## Trypanosoma brucei TbCul-E-3xHA anti-HA affinity capture versus untagged procyclic cells

Trypanosomes have seven cullin paralogs, most of them unique to this lineage. Cullins act as scaffolds for cullin-RING E3 ubiquitin ligases, binding a RING protein at one end and client adaptors that select substrates at the other. Here the cullin TbCul-E was tagged at its own gene locus with three HA epitopes in procyclic cells. Complexes were captured with anti-HA beads from cryomilled cell powder and compared with the same capture from untagged parental cells.

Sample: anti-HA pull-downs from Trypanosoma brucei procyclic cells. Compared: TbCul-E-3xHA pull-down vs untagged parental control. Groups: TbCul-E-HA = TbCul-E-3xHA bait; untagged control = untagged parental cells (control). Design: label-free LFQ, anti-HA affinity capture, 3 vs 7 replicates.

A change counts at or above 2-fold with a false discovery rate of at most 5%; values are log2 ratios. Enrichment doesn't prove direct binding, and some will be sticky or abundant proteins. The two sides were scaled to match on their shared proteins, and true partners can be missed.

Of 1067 proteins compared, 5 were enriched.

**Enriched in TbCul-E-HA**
id	protein_name	log2_fold_change	consistent_replicates	q
Tb927.11.11430	cullin 1, putative	+18.1	3/3	3e-05

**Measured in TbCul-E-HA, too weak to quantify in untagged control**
id	description	replicates_detected
Tb927.5.1980	hypothetical protein, conserved	3/3
Tb927.6.4360	hypothetical protein, conserved	3/3
TB927.1.820	Kelch domain-containing protein	3/3
Tb927.11.11450	hypothetical protein, conserved	3/3

The bait itself is by far the most enriched protein; it is annotated as 'cullin 1, putative' although it corresponds to TbCul-E, which has been compared with Cullin-5. A Kelch domain-containing protein co-purifies and was seen only with the bait, which fits a client adaptor, since Kelch proteins serve as substrate receptors for some cullins. The other partners are conserved hypothetical proteins of unknown function.